TNPO1 Transportin 1, Canis lupus

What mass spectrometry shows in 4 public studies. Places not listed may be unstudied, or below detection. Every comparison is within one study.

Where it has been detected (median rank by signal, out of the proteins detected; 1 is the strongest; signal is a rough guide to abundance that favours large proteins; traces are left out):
endothelial colony-forming cells	no. 980 of 7200 (1 study)
mammary tumor	no. 950 of 2000 (1 study)
MDCK cells (Canis lupus familiaris with Influenza A virus)	no. 850 of 1300 (1 study)
SI-6 cells (Canis lupus familiaris with Influenza A virus)	no. 870 of 1300 (1 study)

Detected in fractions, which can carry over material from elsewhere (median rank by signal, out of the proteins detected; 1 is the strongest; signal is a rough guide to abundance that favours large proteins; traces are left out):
dog uterine stromal cells, extracellular vesicles	no. 660 of 2200 (1 study)